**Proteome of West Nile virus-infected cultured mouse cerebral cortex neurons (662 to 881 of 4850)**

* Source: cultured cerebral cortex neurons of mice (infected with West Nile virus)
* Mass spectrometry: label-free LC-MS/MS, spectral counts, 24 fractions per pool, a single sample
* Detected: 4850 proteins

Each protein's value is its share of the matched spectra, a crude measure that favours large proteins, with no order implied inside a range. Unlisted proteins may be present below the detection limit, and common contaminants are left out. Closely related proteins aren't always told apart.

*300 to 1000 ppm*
Gene	Protein name
Actr1a	Alpha-centractin
Aldh2	Aldehyde dehydrogenase, mitochondrial
Ankrd17	Ankyrin repeat domain-containing protein 17
Anxa6	Annexin A6
Ap3b2	AP-3 complex subunit beta-2
Apc	Adenomatous polyposis coli protein
Atat1	Alpha-tubulin N-acetyltransferase 1
Atp2b2	Plasma membrane calcium-transporting ATPase 2
Atp6v0a1	V-type proton ATPase 116 kDa subunit a 1
Atxn2l	Ataxin-2-like protein
Birc6	Dual E2 ubiquitin-conjugating enzyme/E3 ubiquitin-protein ligase BIRC6
Camsap1	Calmodulin-regulated spectrin-associated protein 1
Capn2	Calpain-2 catalytic subunit
Cnn3	Calponin-3
Ctsd	Cathepsin D
Cul1	Cullin-1
Cyc1	Cytochrome c1, heme protein, mitochondrial
D1Pas1/Ddx3x	Putative ATP-dependent RNA helicase Pl10
Dlst	Dihydrolipoyllysine-residue succinyltransferase component of 2-oxoglutarate dehydrogenase complex, mitochondrial
Dnaja2	DnaJ homolog subfamily A member 2
Dnm1	Dynamin-1
Dnm3	Dynamin-3
Dync1i1	Cytoplasmic dynein 1 intermediate chain 1
Dync1li2	Cytoplasmic dynein 1 light intermediate chain 2
Dynll1	Dynein light chain 1, cytoplasmic
Eef1d	Elongation factor 1-delta
Elavl1	ELAV-like protein 1
Eps15l1	Epidermal growth factor receptor substrate 15-like 1
Etf1	Eukaryotic peptide chain release factor subunit 1
Etfa	Electron transfer flavoprotein subunit alpha, mitochondrial
Git1	ARF GTPase-activating protein GIT1
Glod4	Glyoxalase domain-containing protein 4
Gnaq	Guanine nucleotide-binding protein G(q) subunit alpha
Gripap1	GRIP1-associated protein 1
Gsk3b	Glycogen synthase kinase-3 beta
Gspt1	Eukaryotic peptide chain release factor GTP-binding subunit ERF3A
Gtf2i	General transcription factor II-I
Hmgb2	High mobility group protein B2
Hnrnpul1	Heterogeneous nuclear ribonucleoprotein U-like protein 1
Hsd17b10	3-hydroxyacyl-CoA dehydrogenase type-2
Impdh2	Inosine-5'-monophosphate dehydrogenase 2
Ipo9	Importin-9
Khdrbs1	KH domain-containing, RNA-binding, signal transduction-associated protein 1
Msh6	DNA mismatch repair protein Msh6
Nav1	Neuron navigator 1
Ndufs2	NADH dehydrogenase [ubiquinone] iron-sulfur protein 2, mitochondrial
Nomo1	BOS complex subunit NOMO1
Otub1	Ubiquitin thioesterase OTUB1
Pfn2	Profilin-2
Pgd	6-phosphogluconate dehydrogenase, decarboxylating
Phb2	Prohibitin-2
Plcg1	1-phosphatidylinositol 4,5-bisphosphate phosphodiesterase gamma-1
Plxna2	Plexin-A2
Prmt1	Protein arginine N-methyltransferase 1
Prpf6	Pre-mRNA-processing factor 6
Psat1	Phosphoserine aminotransferase
Psmd13	26S proteasome non-ATPase regulatory subunit 13
Psmd7	26S proteasome non-ATPase regulatory subunit 7
Rabep1	Rab GTPase-binding effector protein 1
Ran	GTP-binding nuclear protein Ran
Rbm3	RNA-binding protein 3
Rbmxl1	RNA binding motif protein, X-linked-like-1
Rcn2	Reticulocalbin-2
Rnf213	E3 ubiquitin-protein ligase RNF213
Rpl12	Large ribosomal subunit protein uL11
Rpl14	Large ribosomal subunit protein eL14
Rpl23a	Large ribosomal subunit protein uL23
Rps10	Small ribosomal subunit protein eS10
Rps12	Small ribosomal subunit protein eS12
RTRAF	RNA transcription, translation and transport factor protein
Sart3	Spliceosome associated factor 3, U4/U6 recycling protein
Septin5	Septin-5
Septin9	Septin-9
Sf3a3	Splicing factor 3A subunit 3
Smc2	Structural maintenance of chromosomes protein 2
Smg1	Serine/threonine-protein kinase SMG1
Snap91	Clathrin coat assembly protein AP180
Snrpe	Small nuclear ribonucleoprotein E
Srcin1	SRC kinase signaling inhibitor 1
Srm	Spermidine synthase
Srp68	Signal recognition particle subunit SRP68
Srsf3	Serine/arginine-rich splicing factor 3
Ssrp1	FACT complex subunit SSRP1
St13	Hsc70-interacting protein
Supt5h	Transcription elongation factor SPT5
Tars1	Threonine--tRNA ligase 1, cytoplasmic
Tbcd	Tubulin-specific chaperone D
Tcerg1	Transcription elongation regulator 1
Tubb6	Tubulin beta-6 chain
Uba3	NEDD8-activating enzyme E1 catalytic subunit
Ube4b	Ubiquitin conjugation factor E4 B
Vapa	Vesicle-associated membrane protein-associated protein A
Vdac3	Non-selective voltage-gated ion channel VDAC3

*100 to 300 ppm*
Gene name	Name
Abce1	ATP-binding cassette sub-family E member 1
Abcf1	ATP-binding cassette sub-family F member 1
Acaa1a	3-ketoacyl-CoA thiolase A, peroxisomal
Acadsb	Short/branched chain specific acyl-CoA dehydrogenase, mitochondrial
Acox1	Peroxisomal acyl-coenzyme A oxidase 1
Ahsa1	Activator of 90 kDa heat shock protein ATPase homolog 1
Akr1a1	Aldo-keto reductase family 1 member A1
Aldh5a1	Succinate-semialdehyde dehydrogenase, mitochondrial
Ankfy1	Rabankyrin-5
Ap1g1	AP-1 complex subunit gamma-1
Atp5pb	ATP synthase peripheral stalk subunit b, mitochondrial
Brox	BRO1 domain-containing protein BROX
Cadps	Calcium-dependent secretion activator 1
Calu	Calumenin
Capza2	F-actin-capping protein subunit alpha-2
Cask	Peripheral plasma membrane protein CASK
Cbr1	Carbonyl reductase [NADPH] 1
Cdc42	Cell division control protein 42 homolog
Cops2	COP9 signalosome complex subunit 2
Cox5a	Cytochrome c oxidase subunit 5A, mitochondrial
Csnk2a1	Casein kinase II subunit alpha
Ctnnbl1	Beta-catenin-like protein 1
Cxadr	Coxsackievirus and adenovirus receptor homolog
Ddx42	ATP-dependent RNA helicase DDX42
Ddx46	Probable ATP-dependent RNA helicase DDX46
Dhx30	ATP-dependent RNA helicase DHX30
Diaph1	Protein diaphanous homolog 1
Dip2b	Disco-interacting protein 2 homolog B
Dpp3	Dipeptidyl peptidase 3
Echs1	Enoyl-CoA hydratase, mitochondrial
Eea1	Early endosome antigen 1
Eif2s3x/Eif2s3y	Eukaryotic translation initiation factor 2 subunit 3, X-linked
Eif3e	Eukaryotic translation initiation factor 3 subunit E
Eif3h	Eukaryotic translation initiation factor 3 subunit H
Eif3i	Eukaryotic translation initiation factor 3 subunit I
Eif5	Eukaryotic translation initiation factor 5
Epb41l3	Band 4.1-like protein 3
Erlin2	Erlin-2
Farp1	FERM, ARHGEF and pleckstrin domain-containing protein 1
Fkbp3	Peptidyl-prolyl cis-trans isomerase FKBP3
G6pdx/G6pd2	Glucose-6-phosphate 1-dehydrogenase X
Gls	Glutaminase kidney isoform, mitochondrial
Gnai2	Guanine nucleotide-binding protein G(i) subunit alpha-2
Gnas	Guanine nucleotide-binding protein G(s) subunit alpha isoforms XLas
Golga3	Golgin subfamily A member 3
Got1	Aspartate aminotransferase, cytoplasmic
Gpd1l	Glycerol-3-phosphate dehydrogenase 1-like protein
H1-3	Histone H1.3
H1-4	Histone H1.4
Hadhb	Trifunctional enzyme subunit beta, mitochondrial
Hip1	Huntingtin-interacting protein 1
Hip1r	Huntingtin-interacting protein 1-related protein
Hras/Nras	GTPase HRas
Hspa4l	Heat shock 70 kDa protein 4L
Igf2r	Cation-independent mannose-6-phosphate receptor
Kalrn	Kalirin
Kif21a	Kinesin-like protein KIF21A
Kif3a	Kinesin-like protein KIF3A
Luc7l2	Putative RNA-binding protein Luc7-like 2
Manf	Mesencephalic astrocyte-derived neurotrophic factor
Mapre2	Microtubule-associated protein RP/EB family member 2
Marcksl1	MARCKS-related protein
Mcm3	DNA replication licensing factor MCM3
Mcm7	DNA replication licensing factor MCM7
Mfge8	Lactadherin
Mta2	Metastasis-associated protein MTA2
Mtdh	Protein LYRIC
Mvd	Diphosphomevalonate decarboxylase
Napa	Alpha-soluble NSF attachment protein
Ncdn	Neurochondrin
Nefm	Neurofilament medium polypeptide
Nln	Neurolysin, mitochondrial
Nucb1	Nucleobindin-1
Nudc	Nuclear migration protein nudC
Nup155	Nuclear pore complex protein Nup155
Nup210	Nuclear pore membrane glycoprotein 210
Nup93	Nuclear pore complex protein Nup93
Pacs1	Phosphofurin acidic cluster sorting protein 1
Pcyox1	Prenylcysteine oxidase 1
Pgls	6-phosphogluconolactonase
Pogz	Pogo transposable element with ZNF domain
Ppfia3	Liprin-alpha-3
Ppme1	Protein phosphatase methylesterase 1
Ppp1r7	Protein phosphatase 1 regulatory subunit 7
Ppp1r9b	Neurabin-2
Prdx5	Peroxiredoxin-5, mitochondrial
Prdx6	Peroxiredoxin-6
Prkacb	cAMP-dependent protein kinase catalytic subunit beta
Prkar2a	cAMP-dependent protein kinase type II-alpha regulatory subunit
Prkcsh	Glucosidase 2 subunit beta
Prpf4	U4/U6 small nuclear ribonucleoprotein Prp4
Prps1	Ribose-phosphate pyrophosphokinase 1
Psme1	Proteasome activator complex subunit 1
Psme3	Proteasome activator complex subunit 3
Ptpn23	Tyrosine-protein phosphatase non-receptor type 23
Rab5c	Ras-related protein Rab-5C
Raly	RNA-binding protein Raly
Ranbp1	Ran-specific GTPase-activating protein
Rnf20	E3 ubiquitin-protein ligase BRE1A
Rpl21	Large ribosomal subunit protein eL21
Rps13	Small ribosomal subunit protein uS15
Rps14	Small ribosomal subunit protein uS11
Rps16	Small ribosomal subunit protein uS9
Sart1	U4/U6.U5 tri-snRNP-associated protein 1
Septin2	Septin-2
Sh3bgrl	Adapter Sh3bgrl
Sh3gl1	Endophilin-A2
Sms	Spermine synthase
Snap47	Synaptosomal-associated protein 47
Snw1	SNW domain-containing protein 1
Srgap3	SLIT-ROBO Rho GTPase-activating protein 3
Srsf4	Serine/arginine-rich splicing factor 4
Sugt1	Protein SGT1 homolog
Tbca	Tubulin-specific chaperone A
Tcea1	Transcription elongation factor A protein 1
Tcf20	Transcription factor 20
Tnc	Tenascin
Tnik	Traf2 and NCK-interacting protein kinase
Top2a	DNA topoisomerase 2-alpha
Tsnax	Translin-associated protein X
Ttll12	Tubulin--tyrosine ligase-like protein 12
Txnl1	Thioredoxin-like protein 1
Ube2v2	Ubiquitin-conjugating enzyme E2 variant 2
Ube3a	Ubiquitin-protein ligase E3A
Xpnpep1	Xaa-Pro aminopeptidase 1
Xpo5	Exportin-5
Ylpm1	YLP motif-containing protein 1